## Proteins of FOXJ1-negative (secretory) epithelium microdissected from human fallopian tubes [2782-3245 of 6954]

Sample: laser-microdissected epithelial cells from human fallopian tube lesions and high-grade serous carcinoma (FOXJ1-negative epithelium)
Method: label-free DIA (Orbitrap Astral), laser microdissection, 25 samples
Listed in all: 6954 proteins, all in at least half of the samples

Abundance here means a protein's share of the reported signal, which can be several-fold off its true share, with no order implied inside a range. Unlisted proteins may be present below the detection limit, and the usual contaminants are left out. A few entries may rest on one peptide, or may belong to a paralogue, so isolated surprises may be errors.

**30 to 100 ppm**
gene,accession
A2M,P01023
AAAS,Q9NRG9
ABCB10,Q9NRK6
ABRAXAS2,Q15018
ABT1,Q9ULW3
ACACA,Q13085
ACAD10,Q6JQN1
ACSL1,P33121
ACSS2,Q9NR19
ACSS3,Q9H6R3
ADNP,Q9H2P0
AGPAT2,O15120
AGPS,O00116
AGT,P01019
AHCTF1,Q8WYP5
AK7,Q96M32
AKAP12,Q02952
AKAP13,Q12802
ALKBH5,Q6P6C2
AMPD3,Q01432
ANKFY1,Q9P2R3
ANKHD1,Q8IWZ3
APCS,P02743
APOBEC3G,Q9HC16
APOE,P02649
APOL2,Q9BQE5
APPL2,Q8NEU8
ARAF,P10398
ARAP1,Q96P48
ARFIP2,P53365
ARG1,P05089
ARHGAP8,P85298
ARK2N,Q96B23
ARMC1,Q9NVT9
ARMT1,Q9H993
ATP6AP1,Q15904
ATXN2L,Q8WWM7
ATXN3,P54252
AVL9,Q8NBF6
BAD,Q92934
BAG3,O95817
BBOX1,O75936
BBS2,Q9BXC9
BCL2L13,Q9BXK5
BIN3,Q9NQY0
BLOC1S1,P78537
BMS1,Q14692
BORCS5,Q969J3
BRAT1,Q6PJG6
BRK1,Q8WUW1
C17orf75,Q9HAS0
C1D,Q13901
C9,P02748
CA2,P00918
CAPSL,Q8WWF8
CARMIL1,Q5VZK9
CARS2,Q9HA77
CCDC170,Q8IYT3
CCDC43,Q96MW1
CCDC47,Q96A33
CCDC93,Q567U6
CD82,P27701
CDC40,O60508
CDK7,P50613
CDKN2AIP,Q9NXV6
CEP43,O95684
CFAP298,P57076
CFAP58,Q5T655
CHMP7,Q8WUX9
CIT,O14578
CLASP2,O75122
CLP1,Q92989
CLPTM1,O96005
CLPTM1L,Q96KA5
CLTA,P09496
CNNM3,Q8NE01
COG3,Q96JB2
COL14A1,Q05707
COQ5,Q5HYK3
CORO2B,Q9UQ03
COX6B1,P14854
CPOX,P36551
CSDE1,O75534
CTH,P32929
CTSB,P07858
CTU2,Q2VPK5
CUL2,Q13617
CYBRD1,Q53TN4
CYSTM1,Q9H1C7
DCAF1,Q9Y4B6
DCPS,Q96C86
DDX10,Q13206
DDX31,Q9H8H2
DDX39A,O00148
DDX51,Q8N8A6
DENND2B,P78524
DENND4C,Q5VZ89
DENR,O43583
DHCR7,Q9UBM7
DHRS7B,Q6IAN0
DHX16,O60231
DHX38,Q92620
DLG3,Q92796
DMAC2L,Q99766
DNAAF5,Q86Y56
DNAH5,Q8TE73
DNAJB11,Q9UBS4
DNAJC10,Q8IXB1
DNAJC2,Q99543
DNTTIP2,Q5QJE6
DOCK1,Q14185
DPEP3,Q9H4B8
DPF2,Q92785
DPYD,Q12882
DUT,P33316
EGFR,P00533
EHD2,Q9NZN4
EHHADH,Q08426
ELAC2,Q9BQ52
ELAPOR1,Q6UXG2
EMC2,Q15006
EPHB2,P29323
EPS15L1,Q9UBC2
ERI3,O43414
ERLIN1,O75477
ESR1,P03372
ESRP2,Q9H6T0
EVPL,Q92817
EXOC5,O00471
EXOC7,Q9UPT5
EXOSC5,Q9NQT4
EXOSC7,Q15024
FBLN1,P23142
FDFT1,P37268
FEN1,P39748
FES,P07332
FHIT,P49789
FHL2,Q14192
FKBP11,Q9NYL4
FLAD1,Q8NFF5
FMC1,Q96HJ9
FMR1,Q06787
FNTA,P49354
FOXK1,P85037
FTL,P02792
FTO,Q9C0B1
FYCO1,Q9BQS8
G3BP2,Q9UN86
GABPA,Q06546
GAK,O14976
GALNT1,Q10472
GALNT4,Q8N4A0
GALNT7,Q86SF2
GALT,P07902
GAMT,Q14353
GAS2L2,Q8NHY3
GATAD2A,Q86YP4
GBP2,P32456
GET4,Q7L5D6
GGA1,Q9UJY5
GGCT,O75223
GIGYF2,Q6Y7W6
GLTP,Q9NZD2
GMEB2,Q9UKD1
GNS,P15586
GOLM1,Q8NBJ4
GOLPH3,Q9H4A6
GPALPP1,Q8IXQ4
GPHN,Q9NQX3
GPT2,Q8TD30
GRIPAP1,Q4V328
GRWD1,Q9BQ67
GSTM3,P21266
GTF3C4,Q9UKN8
GTF3C5,Q9Y5Q8
GTPBP1,O00178
HAX1,O00165
HDAC5,Q9UQL6
HDAC7,Q8WUI4
HDHD5,Q9BXW7
HECTD1,Q9ULT8
HIF1AN,Q9NWT6
HIP1,O00291
HMOX2,P30519
HOXB4,P17483
HPF1,Q9NWY4
HS1BP3,Q53T59
HSP90AA2P,Q14568
IFIT3,O14879
IFITM3,Q01628
IGBP1,P78318
IGF1R,P08069
IGHM,P01871
INPP5D,Q92835
INTS1,Q8N201
INTS11,Q5TA45
INTS13,Q9NVM9
INTS5,Q6P9B9
INTS9,Q9NV88
ISY1,Q9ULR0
ITSN1,Q15811
JAGN1,Q8N5M9
KIAA2013,Q8IYS2
KLF5,Q13887
KPNA6,O60684
LARS2,Q15031
LEMD3,Q9Y2U8
LGALS1,P09382
LPCAT2,Q7L5N7
LRIG1,Q96JA1
LRRFIP2,Q9Y608
LSG1,Q9H089
MAK16,Q9BXY0
MCRIP1,C9JLW8
MED23,Q9ULK4
MED4,Q9NPJ6
METTL13,Q8N6R0
METTL14,Q9HCE5
METTL26,Q96S19
MIPEP,Q99797
MLF1,P58340
MLF2,Q15773
MLYCD,O95822
MMS19,Q96T76
MNDA,P41218
MORC2,Q9Y6X9
MPP7,Q5T2T1
MRPL10,Q7Z7H8
MRPL24,Q96A35
MRPL3,P09001
MRPL39,Q9NYK5
MRPL43,Q8N983
MRPS16,Q9Y3D3
MRPS17,Q9Y2R5
MRPS2,Q9Y399
MT-ND4,P03905
MTHFS,P49914
MUCL1,Q96DR8
MVD,P53602
MYO1E,Q12965
NAB2,Q15742
NAGA,P17050
NAPG,Q99747
NBAS,A2RRP1
NCK2,O43639
NCOR2,Q9Y618
NDUFAF3,Q9BU61
NECAP1,Q8NC96
NECTIN2,Q92692
NFS1,Q9Y697
NID2,Q14112
NMD3,Q96D46
NOC3L,Q8WTT2
NOL9,Q5SY16
NOMO1,Q15155
NUDT19,A8MXV4
NYAP1,Q6ZVC0
OCRL,Q01968
ODAD4,Q96NG3
ODR4,Q5SWX8
ORC5,O43913
ORM2,P19652
ORMDL3/ORMDL1,Q8N138
OSCP1,Q8WVF1
OXR1,Q8N573
P4HTM,Q9NXG6
PAAF1,Q9BRP4
PAIP1,Q9H074
PAK4,O96013
PALMD,Q9NP74
PARN,O95453
PBRM1,Q86U86
PC,P11498
PCBD2,Q9H0N5
PDF,Q9HBH1
PDLIM4,P50479
PEPD,P12955
PES1,O00541
PFDN4,Q9NQP4
PFKFB2,O60825
PGK2,P07205
PHF2,O75151
PHRF1,Q9P1Y6
PICALM,Q13492
PIH1D1,Q9NWS0
PLA2G4A,P47712
PLCB1,Q9NQ66
PLCD1,P51178
PLCH1,Q4KWH8
PLEKHA6,Q9Y2H5
PLSCR4,Q9NRQ2
PLXNB1,O43157
POLD1,P28340
POLR1A,O95602
POLR1G,O15446
POLR2E,P19388
POLR2J/POLR2J2/POLR2J3,P52435
PPFIA1,Q13136
PPIL2,Q13356
PPM1B,O75688
PPP1R9B,Q96SB3
PPP4R2,Q9NY27
PPP6C,O00743
PRELP,P51888
PRR12,Q9ULL5
PRRC2C,Q9Y520
PTPN1,P18031
PTRH2,Q9Y3E5
QNG1,Q5T6V5
RAB34,Q9BZG1
RAB3D,O95716
RAB6B,Q9NRW1
RAB6D/RAB6C,Q53S08
RABGAP1,Q9Y3P9
RAI14,Q9P0K7
RALGAPA2,Q2PPJ7
RALGAPB,Q86X10
RAP2B,P61225
RBKS,Q9H477
RBM5,P52756
RCC1L,Q96I51
REXO2,Q9Y3B8
RFX5,P48382
RHBDD1,Q8TEB9
RIC8A,Q9NPQ8
RIOX2,Q8IUF8
RMDN1,Q96DB5
RNF25,Q96BH1
RNF31,Q96EP0
RNF40,O75150
ROCK1,Q13464
RP2,O75695
RPA2,P15927
RPAP3,Q9H6T3
RPL19,P84098
RPS19BP1,Q86WX3
RPS6KA1,Q15418
RPTOR,Q8N122
RRAS,P10301
RRP15,Q9Y3B9
RTN1,Q16799
SAP30BP,Q9UHR5
SBF1,O95248
SCAF11,Q99590
SCAF8,Q9UPN6
SCYL1,Q96KG9
SDK1,Q7Z5N4
SEC11C,Q9BY50
SEC23A,Q15436
SEC24A,O95486
SEC24B,O95487
SELENOT,P62341
SEMA4C,Q9C0C4
SERPINB8,P50452
SGPL1,O95470
SH3BGRL3,Q9H299
SHROOM3,Q8TF72
SIGIRR,Q6IA17
SLC12A2,P55011
SLC35B2,Q8TB61
SLC44A1,Q8WWI5
SMAP1,Q8IYB5
SMARCAL1,Q9NZC9
SMARCC1,Q92922
SMPD2,O60906
SMPD4,Q9NXE4
SNTB1,Q13884
SNX12,Q9UMY4
SORT1,Q99523
SPAG17,Q6Q759
SPAG7,O75391
SPART,Q8N0X7
SPATA20,Q8TB22
SPPL2A,Q8TCT8
SRBD1,Q8N5C6
SRSF4,Q08170
SS18,Q15532
STARD9,Q9P2P6
STK33,Q9BYT3
STRN3,Q13033
SULT1A1,P50225
SUPV3L1,Q8IYB8
SURF1,Q15526
SYMPK,Q92797
SYTL1,Q8IYJ3
TAB1,Q15750
TACC1,O75410
TASOR,Q9UK61
TASOR2,Q5VWN6
TATDN1,Q6P1N9
TBC1D1,Q86TI0
TBC1D15,Q8TC07
TBC1D24,Q9ULP9
TBC1D4,O60343
TBRG4,Q969Z0
THNSL1,Q8IYQ7
THOC1,Q96FV9
TIA1,P31483
TIMM44,O43615
TIPRL,O75663
TLE5,Q08117
TLN2,Q9Y4G6
TMEM128,Q5BJH2
TMEM165,Q9HC07
TNFAIP2,Q03169
TNPO2,O14787
TNS3,Q68CZ2
TOGARAM2,Q6ZUX3
TOM1L2,Q6ZVM7
TOMM5,Q8N4H5
TOR4A,Q9NXH8
TP53BP2,Q13625
TPT1,P13693
TRIM21,P19474
TRIM26,Q12899
TRIM56,Q9BRZ2
TRIP12,Q14669
TRIQK,Q629K1
TRRAP,Q9Y4A5
TSC22D4,Q9Y3Q8
TSPAN15,O95858
TSPAN3,O60637
TTC21B,Q7Z4L5
TTYH1,Q9H313
TUBGCP3,Q96CW5
TXNRD2,Q9NNW7
UBA5,Q9GZZ9
UBE4A,Q14139
UBXN4,Q92575
UHRF2,Q96PU4
UNC93B1,Q9H1C4
URB2,Q14146
URM1,Q9BTM9
UROD,P06132
USP47,Q96K76
USP48,Q86UV5
UTP14A,Q9BVJ6
UXS1,Q8NBZ7
VBP1,P61758
VPS11,Q9H270
VPS16,Q9H269
VPS33B,Q9H267
VPS8,Q8N3P4
VTI1B,Q9UEU0
VWA8,A3KMH1
VWF,P04275
WAC,Q9BTA9
WASHC5,Q12768
WDR46,O15213
WDR70,Q9NW82
WIZ,O95785
WNK1,Q9H4A3
WNK2,Q9Y3S1
WTAP,Q15007
XPNPEP1,Q9NQW7
YARS2,Q9Y2Z4
ZC2HC1A,Q96GY0
ZC3H15,Q8WU90
ZFHX3,Q15911
ZFPL1,O95159
ZFYVE26,Q68DK2
ZMYM4,Q5VZL5
ZNF148,Q9UQR1
ZNF830,Q96NB3